CYP702A6 – Cytochrome P450, family 702, subfamily A, polypeptide 6, Arabidopsis thaliana

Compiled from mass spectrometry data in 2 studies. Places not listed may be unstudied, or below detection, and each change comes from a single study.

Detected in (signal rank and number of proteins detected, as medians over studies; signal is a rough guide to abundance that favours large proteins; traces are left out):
  seed [rank 2000 of 7800 (1 study)]

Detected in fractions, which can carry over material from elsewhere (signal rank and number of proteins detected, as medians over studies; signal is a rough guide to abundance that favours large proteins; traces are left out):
  seed, polysomes [rank 1100 of 5300 (1 study)]
  seed, monosomes [rank 1800 of 6300 (1 study)]

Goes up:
  Cvi-0 vs Col-0, imbibed seeds, polysomal fraction, in seeds of Arabidopsis thaliana accession Cvi-0 vs seeds of Arabidopsis thaliana accession Col-0: 3.4× (n=3)

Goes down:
  imbibed (48 h) vs freshly harvested seeds, polysomal fraction, in seeds of Arabidopsis thaliana accession Col-0: 5.8× (n=3)
  imbibed (48 h) vs after-ripened seeds, monosomal fraction, in seeds of Arabidopsis thaliana accession Cvi-0: 2× (n=3)